**Protein content of rohu (Labeo rohita) kidney from uninfected fish (1 to 275 of 825)**

Kidney tissue was taken from healthy rohu, an Indian major carp widely farmed in South Asia. It was rinsed to remove blood and analysed by shotgun proteomics to serve as a baseline for comparison with bacterially infected fish. In teleost fish the kidney both filters blood and serves as a major site of blood-cell formation and immunity.

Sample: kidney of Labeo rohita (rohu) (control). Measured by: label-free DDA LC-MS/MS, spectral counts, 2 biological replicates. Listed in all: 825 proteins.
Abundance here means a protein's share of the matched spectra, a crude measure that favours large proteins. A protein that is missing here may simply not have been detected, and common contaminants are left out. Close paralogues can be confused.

ROHU_035218 (Sodium/potassium-transporting ATPase subunit alpha-1) [A0A498L1C9]: 1.9%; ROHU_018803 (Collagen alpha-3(VI) chain-like protein) [A0A498NB91]: 1.8%; ROHU_007239 (Myosin-9 isoform X1) [A0A498MEV5]: 1.4%; ROHU_013512 (Cytoplasmic 1) [A0A498L810]: 1.3%; ROHU_030169 (Keratin 8) [A0A498LUC6]: 1.3%; ROHU_017979 (Histone H2B) [A0A498L478]: 1.2%; ROHU_023052 (Low-density lipo receptor-related 2) [A0A498N3A7]: 1.1%; ROHU_030167 (Type I cytoskeletal 18-like protein) [A0A498L4K1]: 1.1%; ROHU_016522 (ATP synthase subunit beta) [A0A498NJQ6]: 1.1%; ROHU_004846 (ATP synthase subunit alpha) [A0A498NGM2]: 0.99%; ROHU_033890 (Hemoglobin subunit beta-like protein) [A0A498LC88]: 0.92%; ROHU_029382 (Spectrin alpha non-erythrocytic 1 isoform X4) [A0A498LWN5]: 0.87%; TDO2 (Tryptophan 2,3-dioxygenase) [A0A498NRY6]: 0.87%.
ROHU_005002 (Cadherin-17-like protein) [A0A498NEK9]: 0.82%; ROHU_036314 (Tubulin beta chain) [A0A498NCP9]: 0.74%; ROHU_017595 (Hemoglobin subunit alpha-like protein) [A0A498MPP4]: 0.72%; ROHU_012175 (Clathrin heavy chain) [A0A498LJQ6]: 0.65%; ROHU_034865 (Filamin-B isoform X1) [A0A498L3C1]: 0.62%; ROHU_021421 (ADP/ATP translocase) [A0A498L8K0]: 0.59%; ROHU_035315 (Alpha-actinin-2 isoform X2) [A0A498LMB7]: 0.58%; ROHU_015029 (Phosphorylase b kinase regulatory subunit) [A0A498NR97]: 0.57%; ROHU_015601 (Myosin-11-like isoform X1) [A0A498NNZ3]: 0.55%; ROHU_031151 (Tubulin alpha-1C chain) [A0A498LNN2]: 0.52%; ROHU_009333 (Fibrillin-1) [A0A498M247]: 0.5%; ROHU_010880 (Glyceraldehyde-3-phosphate dehydrogenase (phosphorylating)) [A0A498LYI7]: 0.46%; ROHU_021252 (Complement C3-like isoform X2) [A0A498N9Y6]: 0.46%.
ROHU_013687 (Elongation factor 1-alpha) [A0A498L8U0]: 0.45%; ROHU_020697 (Collagen alpha-2(I) chain-like protein) [A0A498MWD6]: 0.45%; ROHU_020705 (26S proteasome complex subunit SEM1) [A0A498N6M3]: 0.44%; ROHU_022924 (Elongation factor 2) [A0A498MPS7]: 0.44%; ROHU_034687 (Heat shock cognate 71 kDa protein) [A0A498L3V5]: 0.43%; ROHU_018088 (Fibronectin) [A0A498NCX8]: 0.43%; ROHU_036819 (Eosinophil peroxidase-like isoform X1) [A0A498MPW1]: 0.42%; ROHU_011109 (Fructose-bisphosphate aldolase) [A0A498LLJ4]: 0.42%; ROHU_029862 (Basement membrane-specific heparan sulfate proteoglycan core-like protein) [A0A498LVR7]: 0.4%; ROHU_022198 (Annexin) [A0A498M537]: 0.39%; ROHU_033403 (NDRG1-like isoform X1) [A0A498LI51]: 0.39%; ROHU_033871 (Aconitate hydratase, mitochondrial) [A0A498L8V2]: 0.39%; ROHU_016345 (Enoyl-CoA hydratase) [A0A498NKM0]: 0.37%.
ROHU_031283 (Glutamate dehydrogenase (NAD(P)(+))) [A0A498LR99]: 0.36%; ROHU_034124 (Talin-2 isoform X1) [A0A498L9S6]: 0.36%; ROHU_010210 (Multifunctional fusion protein) [A0A498LXF0]: 0.36%; ROHU_022542 (Catalase) [A0A498N4M9]: 0.35%; ROHU_005396 (Formimidoyltetrahydrofolate cyclodeaminase) [A0A498NAW2]: 0.34%; ROHU_021199 (Transferrin variant C) [A0A498N218]: 0.34%; ROHU_020580 (Lysozyme C-like protein) [A0A498N261]: 0.34%; ROHU_035331 (Alanine--glyoxylate aminotransferase mitochondrial) [A0A498LLD3]: 0.34%; ROHU_026910 (Plastin-2) [A0A498MAX9]: 0.33%; ROHU_013306 (Type I cytoskeletal 19-like protein) [A0A498L6B3]: 0.33%; ROHU_012996 (Pyruvate dehydrogenase E1 component subunit beta) [A0A498LG23]: 0.33%; ROHU_005773 (Collagen alpha-1(I) chain-like protein) [A0A498N2K6]: 0.33%; ROHU_012167 (EH domain-containing 1-like protein) [A0A498LIP3]: 0.32%.
ROHU_029658 (Fibrinogen gamma chain-like protein) [A0A498LEH5]: 0.31%; ROHU_008501 (Moesin-like isoform X1) [A0A498LLF6]: 0.31%; ROHU_007021 (Lamin-B2) [A0A498MLY2]: 0.3%; ROHU_006959 (isocitrate dehydrogenase (NADP(+))) [A0A498LB05]: 0.3%; ROHU_012048 (Enoyl-CoA hydratase) [A0A498LIF2]: 0.3%; ROHU_020409 (Proton-translocating NAD(P)(+) transhydrogenase) [A0A498N8P1]: 0.3%; ROHU_017592 (Nitrogen permease regulator 3 isoform X2) [A0A498NFT9]: 0.29%; ROHU_012655 (Alpha cardiac) [A0A498LIW5]: 0.29%; ROHU_015528 (NADH-ubiquinone oxidoreductase 75 kDa subunit, mitochondrial) [A0A498NNW4]: 0.29%; ROHU_034849 (Transketolase) [A0A498L5H4]: 0.29%; ROHU_028014 (Alcohol dehydrogenase 1-like protein) [A0A498M4S7]: 0.29%; NKEF (Peroxiredoxin-2) [A0A184QTV1]: 0.29%; ROHU_000856 (Voltage-dependent anion-selective channel protein 2) [A0A498P5M2]: 0.29%.
ROHU_024690 (Oxoglutarate dehydrogenase (succinyl-transferring)) [A0A498MHP7]: 0.28%; ROHU_035031 (Microtubule-associated protein RP/EB family member 1) [A0A498L1T3]: 0.27%; ROHU_018661 (ATP synthase subunit O, mitochondrial) [A0A498NAQ8]: 0.27%; ROHU_007598 (Acetyl-mitochondrial) [A0A498MP51]: 0.27%; ROHU_026592 (L-lactate dehydrogenase) [A0A498MKB6]: 0.26%; ROHU_018499 (ATP synthase subunit b) [A0A498NAE3]: 0.26%; ROHU_016959 (60S ribosomal protein L6) [A0A498NHY4]: 0.26%; ROHU_011715 (Type I cytoskeletal 18-like protein) [A0A498L6M3]: 0.26%; ROHU_029797 (D-beta-hydroxybutyrate mitochondrial-like protein) [A0A498LTZ8]: 0.26%; ROHU_028433 (Actin-depolymerizing factor) [A0A498M1X6]: 0.26%; ROHU_008094 (Protein disulfide-isomerase) [A0A498MDR7]: 0.26%; ROHU_008766 (Endoplasmin) [A0A498M8E6]: 0.25%; ROHU_027523 (Proton-translocating NAD(P)(+) transhydrogenase) [A0A498MHD6]: 0.25%.
ROHU_004181 (Flotillin) [A0A498NPZ7]: 0.25%; ROHU_018650 (Amine oxidase) [A0A498N7T6]: 0.25%; ROHU_026356 (Aspartate aminotransferase) [A0A498MFS6]: 0.24%; ROHU_030833 (14 kDa apolipo) [A0A498LXY1]: 0.24%; ROHU_035634 (Type I cytoskeletal 13-like protein) [A0A498NRP5]: 0.23%; ROHU_021949 (Annexin) [A0A498MSX4]: 0.23%; ROHU_013560 (Arachidonate 5-lipoxygenase-like protein) [A0A498L4I4]: 0.23%; ROHU_019468 (Triosephosphate isomerase) [A0A498N8T4]: 0.23%; ROHU_005243 (Ubiquinol-cytochrome c reductase core II) [A0A498N9A6]: 0.23%; ROHU_019143 (Tropomyosin alpha-3 chain isoform X6) [A0A498LB17]: 0.22%; ROHU_019959 (Malate dehydrogenase) [A0A498L7R5]: 0.22%; ApoA1 (Apolipoprotein A1) [A0A0X7YGR4]: 0.22%; ROHU_009339 (Lamin-B1) [A0A498LZD2]: 0.22%.
ROHU_026593 (Solute carrier family 25 member 3) [A0A498MFJ7]: 0.22%; ROHU_016346 (Trifunctional enzyme subunit mitochondrial) [A0A498NK83]: 0.22%; ROHU_025690 (Type II cytoskeletal 8-like protein) [A0A498ME38]: 0.22%; ROHU_022174 (Stanniocalcin) [A0A498MYA1]: 0.22%, found in 1 of 2; ROHU_012195 (Dolichyl-diphosphooligosaccharide--protein glycosyltransferase subunit 1) [A0A498NHG3]: 0.22%; ROHU_008511 (Core histone macro-isoform X4) [A0A498M5Y9]: 0.21%; ROHU_011763 (Actin-depolymerizing factor) [A0A498LLC5]: 0.21%; ROHU_013490 (Fructose-bisphosphate aldolase) [A0A498L4Z7]: 0.21%; ROHU_035313 (Annexin) [A0A498LL74]: 0.21%; ROHU_029897 (Myosin light polypeptide 6 isoform X1) [A0A498LTG0]: 0.21%; ROHU_006021 (ES1 mitochondrial-like protein) [A0A498MZM5]: 0.21%; ROHU_018357 (Apoptosis-inducing factor mitochondrial-like isoform X1) [A0A498NF81]: 0.2%; ROHU_026585 (Decorin) [A0A498M9M2]: 0.2%.
ROHU_036792 (Complex I-49kD) [A0A498MYS8]: 0.2%; ROHU_016122 (Myosin regulatory light polypeptide 9) [A0A498NKR5]: 0.2%; ROHU_012602 (Flotillin) [A0A498LJ30]: 0.2%; ROHU_013593 (Annexin) [A0A498L6A2]: 0.2%; ROHU_020910 (Phosphoenolpyruvate carboxykinase (GTP)) [A0A498N0Y6]: 0.2%; ROHU_017974 (Histone H2A) [A0A498L488]: 0.2%; ROHU_035255 (Collagen alpha-6(VI) chain-like protein) [A0A498LQS3]: 0.2%; ROHU_013309 (Type I cytoskeletal 19-like protein) [A0A498L5I9]: 0.19%; ROHU_021753 (Histone H4) [A0A498MZZ6]: 0.19%; ROHU_022925 (Transitional endoplasmic reticulum ATPase) [A0A498MPP7]: 0.19%; ROHU_028043 (Choline dehydrogenase) [A0A498M851]: 0.19%; ROHU_033203 (Geranylgeranyl transferase type II subunit beta) [A0A498LBY9]: 0.19%; ROHU_013195 (Thioredoxin-dependent peroxide reductase, mitochondrial) [A0A498LEG1]: 0.18%.
ROHU_026584 (Lumican) [A0A498ML95]: 0.18%; ROHU_013043 (ATP synthase subunit gamma) [A0A498LI09]: 0.18%; ROHU_026243 (Glutathione transferase) [A0A498MN05]: 0.18%; ROHU_011942 (Leukocyte cell-derived chemotaxin-2-like protein) [A0A498LKI5]: 0.18%; ROHU_014295 (DNA-(apurinic or apyrimidinic site) lyase) [A0A498NTE0]: 0.18%; ROHU_019286 (Desmoplakin-like protein) [A0A498M167]: 0.17%; ROHU_031882 (Profilin) [A0A498LJP3]: 0.17%; ROHU_016499 (Pyruvate dehydrogenase E1 component subunit alpha) [A0A498NJF9]: 0.17%; ROHU_031438 (Nidogen-1) [A0A498LVN4]: 0.17%; ROHU_014940 (phosphopyruvate hydratase) [A0A498LA61]: 0.17%; ROHU_019077 (Epsilon-trimethyllysine 2-oxoglutarate dioxygenase) [A0A498NC20]: 0.16%; ROHU_030328 (40S ribosomal S16) [A0A498LS35]: 0.16%; ROHU_013008 (Small ribosomal subunit protein RACK1) [A0A498LF53]: 0.16%.
ROHU_027317 (EMILIN-1-like protein) [A0A498LDT5]: 0.16%; ROHU_034846 (Laminin subunit beta-2-like isoform X1) [A0A498L2K9]: 0.16%; ROHU_013824 (Cytochrome c oxidase subunit) [A0A498L433]: 0.16%; ROHU_018813 (NADH dehydrogenase [ubiquinone] 1 alpha subcomplex subunit 10, mitochondrial) [A0A498NBA5]: 0.16%; ROHU_011471 (Vinculin) [A0A498LM76]: 0.16%; ROHU_030254 (Integrin beta) [A0A498LSF7]: 0.16%; ROHU_032680 (Aminopeptidase) [A0A498LER8]: 0.16%; ROHU_020031 (ATP synthase subunit d, mitochondrial) [A0A498LBS5]: 0.16%; ROHU_009007 (Succinate dehydrogenase [ubiquinone] flavoprotein subunit, mitochondrial) [A0A498M1C7]: 0.16%; ROHU_019123 (Epiplakin-like protein) [A0A498N9Q2]: 0.16%; ROHU_011681 (Cystathionine gamma-lyase) [A0A498LRK7]: 0.16%; ROHU_021982 (Sidoreflexin) [A0A498MZB8]: 0.16%; ROHU_036962 (60S ribosomal L4) [A0A498MG21]: 0.16%.
ROHU_022977 (Biglycan) [A0A498LBF9]: 0.16%; ROHU_022067 (ADP-ribosylation factor) [A0A498L2G9]: 0.15%; ROHU_032787 (Lysyl oxidase-like protein) [A0A498LEI2]: 0.15%; ROHU_006113 (N-acyl-L-amino-acid amidohydrolase) [A0A498N1Q7]: 0.15%; ROHU_008172 (Glutathione S-transferase A-like protein) [A0A498M8K9]: 0.15%; ROHU_018501 (Glutathione transferase) [A0A498LT46]: 0.15%; ROHU_021908 (Epithelial cell adhesion molecule-like protein) [A0A498MSX6]: 0.15%; ROHU_018757 (isocitrate dehydrogenase (NADP(+))) [A0A498N4I9]: 0.15%; ROHU_022146 (Junction plakoglobin) [A0A498L5X3]: 0.15%; ROHU_035635 (Type I cytoskeletal 13-like protein) [A0A498LA53]: 0.15%; ROHU_026967 (Complex I-30kD) [A0A498MJZ1]: 0.15%; ROHU_024704 (Ras GTPase-activating IQGAP1) [A0A498MM11]: 0.15%, found in 1 of 2; ROHU_028456 (3-ketoacyl-peroxisomal) [A0A498LP08]: 0.15%.
ROHU_015430 (AP-2 complex subunit alpha-2-like isoform X5) [A0A498NQ62]: 0.15%; ROHU_029234 (Anion exchange protein) [A0A498LX14]: 0.15%; ROHU_007238 (Myosin-9 isoform X1) [A0A498MHH0]: 0.15%; ROHU_030247 (trypsin) [A0A498M1A6]: 0.15%; ROHU_005498 (Glutamine gamma-glutamyltransferase) [A0A498N4K0]: 0.15%; ROHU_029254 (Prohibitin) [A0A498LX35]: 0.15%; ROHU_020959 (Beta-hexosaminidase) [A0A498N076]: 0.14%; ROHU_005869 (Nucleolin-like isoform X5) [A0A498N1E8]: 0.14%; ROHU_033388 (Citrate synthase) [A0A498LAX4]: 0.14%; ROHU_022475 (Dual-specificity kinase) [A0A498MTT4]: 0.14%; ROHU_012955 (High mobility group B2-like protein) [A0A498LD75]: 0.14%; ROHU_021882 (Cytochrome b-c1 complex subunit mitochondrial) [A0A498MT42]: 0.14%; ROHU_007959 (Thyroglobulin) [A0A498ML13]: 0.14%, found in 1 of 2.
ROHU_022866 (Spectrin beta chain) [A0A498LI98]: 0.14%; ROHU_036796 (Segment polarity dishevelled-like protein) [A0A498MKU0]: 0.14%; ROHU_007677 (Hydroxyacid oxidase 1) [A0A498MC15]: 0.14%; ROHU_007481 (Poly [ADP-ribose] polymerase) [A0A498MI44]: 0.14%; ROHU_022571 (MICOS complex subunit MIC60) [A0A498MV71]: 0.14%; ROHU_027530 (Solute carrier family 12 member 1) [A0A498MAZ1]: 0.14%; ROHU_005958 (Collagen alpha-1(I) chain-like protein) [A0A498N8X6]: 0.14%; ROHU_033238 (Carbonic anhydrase) [A0A498LE76]: 0.14%; ROHU_030053 (Methylmalonate-semialdehyde dehydrogenase [acylating] mitochondrial) [A0A498M1U7]: 0.14%; SUCLG1 (Succinate--CoA ligase) [A0A498ML40]: 0.14%; ROHU_008200 (ATP-dependent 6-phosphofructokinase) [A0A498M7R6]: 0.14%; ROHU_026445 (Cathepsin D) [A0A498LV43]: 0.14%; ROHU_013433 (40S ribosomal protein S27a) [A0A498LAD9]: 0.13%.
ROHU_017593 (Hemoglobin subunit alpha-like protein) [A0A498NG19]: 0.13%; ROHU_011376 (Nidogen-2 isoform X1) [A0A498LTT6]: 0.13%; ROHU_023845 (NADH-cytochrome b5 reductase 2) [A0A498MLV3]: 0.13%; ROHU_034111 (Podocin) [A0A498L7W5]: 0.13%; ROHU_014574 (Desmoplakin-like isoform X1) [A0A498NST9]: 0.13%; ROHU_016824 (Lamin-A-like protein) [A0A498NJ74]: 0.13%; ROHU_026056 (C4a anaphylatoxin) [A0A498MG16]: 0.13%; ROHU_014964 (Actin-related 3B) [A0A498NRS4]: 0.13%; ROHU_029253 (Major vault protein) [A0A498LX76]: 0.13%; ROHU_014846 (4-trimethylaminobutyraldehyde dehydrogenase) [A0A498NRW6]: 0.13%; ROHU_034736 (Plakophilin-3-like isoform X1) [A0A498L903]: 0.13%; ROHU_012826 (Creatine kinase S-type, mitochondrial) [A0A498LEJ3]: 0.13%; ROHU_012029 (Ependymin-like protein) [A0A498LKT6]: 0.13%.
ROHU_031881 (2-phospho-D-glycerate hydro-lyase) [A0A498LJB6]: 0.13%; ROHU_030517 (Phosphoglycerate kinase) [A0A498LZY5]: 0.13%; ROHU_022672 (Endoplasmic reticulum chaperone BIP) [A0A498MV04]: 0.13%; ROHU_011259 (Malate dehydrogenase) [A0A498LUN9]: 0.13%; ROHU_017529 (D-amino-acid oxidase) [A0A498NG92]: 0.13%; ROHU_024275 (Hydroxysteroid dehydrogenase 2) [A0A498MPQ6]: 0.13%; ROHU_015040 (Guanine nucleotide-binding G(I) subunit alpha-2-like protein) [A0A498NS01]: 0.13%; ROHU_035298 (Adenosylhomocysteinase) [A0A498LLC0]: 0.13%; ROHU_036293 (60 kDa heat shock protein, mitochondrial) [A0A498NBD6]: 0.13%; ROHU_011248 (Actin-related 2) [A0A498LPS4]: 0.13%; ROHU_024301 (Annexin) [A0A498MM94]: 0.12%; ROHU_020975 (3-hydroxyacyl-dehydrogenase type-2) [A0A498LBK9]: 0.12%; ROHU_009367 (GTP-binding nuclear protein Ran) [A0A498M343]: 0.12%.
ROHU_028871 (Cytochrome b-c1 complex subunit mitochondrial-like protein) [A0A498M3I4]: 0.12%; ROHU_028143 (Dihydrolipoyl dehydrogenase) [A0A498M7Q0]: 0.12%; ROHU_031268 (Calmodulin) [A0A498LNI0]: 0.12%; ROHU_017679 (Thioredoxin domain-containing 5) [A0A498NBH4]: 0.12%; ROHU_030563 (Aspartate aminotransferase) [A0A498LHI8]: 0.12%; ROHU_030743 (ATP-binding cassette sub-family G member 4) [A0A498LUB5]: 0.12%; ROHU_020365 (Rab GDP dissociation inhibitor) [A0A498LTB6]: 0.12%; ROHU_034172 (Macrophage mannose receptor 1-like protein) [A0A498L715]: 0.12%; ROHU_026354 (Purine nucleoside phosphorylase) [A0A498MDC3]: 0.12%; ROHU_035221 (Putative oxidoreductase ZK1290.5-like isoform X1) [A0A498NUN0]: 0.12%; ROHU_030825 (14-3-3 beta alpha-A-like protein) [A0A498LYK8]: 0.12%; ROHU_015590 (Gluconolactonase) [A0A498NNC6]: 0.12%; ROHU_034614 (Histone H3) [A0A498L4J5]: 0.12%.
ROHU_015517 (Sorcin-like isoform X1) [A0A498NPI3]: 0.12%; ROHU_024297 (Type I cytoskeletal 18-like protein) [A0A498MSC1]: 0.11%; ROHU_036310 (Tubulin beta-4B chain) [A0A498N4E9]: 0.11%; ROHU_006802 (2-iminobutanoate/2-iminopropanoate deaminase) [A0A498MVR4]: 0.11%; ROHU_026970 (Metalloendopeptidase) [A0A498MAE2]: 0.11%; ROHU_018478 (Hyaluronidase) [A0A498MMV2]: 0.11%; ROHU_005689 ((S)-3-amino-2-methylpropionate transaminase) [A0A498NBJ5]: 0.11%; ROHU_022040 (Coactosin) [A0A498N767]: 0.11%; ROHU_013507 (Serine hydroxymethyltransferase) [A0A498L5W2]: 0.11%; ROHU_012542 (Xaa-Pro dipeptidase) [A0A498LC44]: 0.11%; ROHU_019798 (Hexokinase) [A0A498N0I6]: 0.11%; ROHU_011682 (Omega-amidase NIT2) [A0A498LLS5]: 0.11%; ROHU_030734 (Sarcoplasmic endoplasmic reticulum calcium ATPase 1) [A0A498LYA4]: 0.11%.
ROHU_013605 (UDP-glucuronosyltransferase 1-5-like protein) [A0A498LCF4]: 0.11%; ROHU_016947 (Voltage-dependent anion-selective channel protein 3) [A0A498NI22]: 0.11%; ROHU_034226 (14-3-3 gamma-B) [A0A498L6K6]: 0.11%; ROHU_033909 (Thymic CPV3-like protein) [A0A498LGL5]: 0.11%; ROHU_035196 (60S ribosomal protein L3) [A0A498L6V3]: 0.11%; ROHU_029118 (Na(+) H(+) exchange regulatory cofactor NHE-RF3) [A0A498LY27]: 0.11%; ROHU_029510 (Electron transfer flavoprotein-ubiquinone oxidoreductase) [A0A498LWE7]: 0.11%; ROHU_033206 (40S ribosomal protein S8) [A0A498LBM3]: 0.11%; ROHU_029124 (Collagen alpha-1(IV) chain) [A0A498M7H1]: 0.1%; ROHU_019571 (Enoyl-CoA hydratase) [A0A498NB48]: 0.1%; ROHU_020112 (Cathepsin X) [A0A498LKT3]: 0.1%; ROHU_013530 (Transmembrane protein 147) [A0A498L4F1]: 0.1%; ROHU_020332 (Anoctamin) [A0A498MXX3]: 0.1%.
ROHU_031364 (NADH dehydrogenase [ubiquinone] flavoprotein 1, mitochondrial) [A0A498LWS5]: 0.1%; ROHU_011831 (14-3-3 epsilon) [A0A498LHP7]: 0.1%; ROHU_015770 (Cytochrome c oxidase subunit) [A0A498L800]: 0.1%; ROHU_024805 (Tripeptidyl-peptidase 1-like protein) [A0A498M886]: 0.1%; ROHU_026847 (Phosphoglycerate mutase) [A0A498MKR0]: 0.1%; ROHU_025303 (Complex I-PDSW) [A0A498MEZ8]: 0.1%; ROHU_006296 (Cytochrome P450 2K1-like protein) [A0A498N5I1]: 0.1%; ROHU_018253 (Alpha-kinase 1) [A0A498NF89]: 0.099%; ROHU_010769 (Nap-like protein) [A0A498LR17]: 0.099%; ROHU_034153 (Sorbitol dehydrogenase-like protein) [A0A498L7C3]: 0.099%; ROHU_033513 (Sorting nexin-1-like protein) [A0A498LD14]: 0.099%; ROHU_005286 (Fructose-bisphosphatase) [A0A498N7A4]: 0.099%; ROHU_027363 (Alkaline phosphatase) [A0A498MCP2]: 0.099%.
ROHU_015637 (60S ribosomal L18) [A0A498NPB6]: 0.099%; ROHU_030170 (Intermediate filament ON3-like isoform X2) [A0A498LWK8]: 0.099%; ROHU_005327 (60S acidic ribosomal protein P0) [A0A498NCF3]: 0.099%; ROHU_006368 (Alpha-2-macroglobulin-like protein) [A0A498MWB3]: 0.097%, found in 1 of 2; ROHU_006005 (75 kDa glucose-regulated protein) [A0A498N369]: 0.096%; ROHU_009580 (Vitelline membrane outer layer 1-like protein) [A0A498M278]: 0.096%; ROHU_036648 (Calnexin isoform X1) [A0A498N4K6]: 0.096%; ROHU_026833 (Serine threonine-phosphatase 2A 65 kDa regulatory subunit A beta isoform) [A0A498MCL6]: 0.096%; ROHU_035667 (Non-selective voltage-gated ion channel VDAC1) [A0A498LEC3]: 0.096%; ROHU_012273 (Rho GDP-dissociation inhibitor 1) [A0A498LI33]: 0.096%; ROHU_006302 (Cytochrome P450 2K1-like protein) [A0A498MUB5]: 0.096%; ROHU_023373 (Glycine dehydrogenase (aminomethyl-transferring)) [A0A498MTC9]: 0.094%; ROHU_021979 (S-adenosylmethionine synthase) [A0A498MSY9]: 0.091%.
ROHU_011266 (Cytochrome P450 2U1) [A0A498LQX9]: 0.091%; ROHU_033250 (60S ribosomal L7) [A0A498LJU3]: 0.091%.

Sodium/potassium-transporting ATPase alpha-1, the endocytic receptor LRP2 (megalin), cadherin-17 and keratins 8 and 18 rank near the top, consistent with renal tubule epithelium. Cadherin-17 is a known marker of the fish kidney duct. Hemoglobin chains and muscle proteins such as alpha-actinin-2 also rank highly, so residual blood and some adjacent muscle contribute to the sample.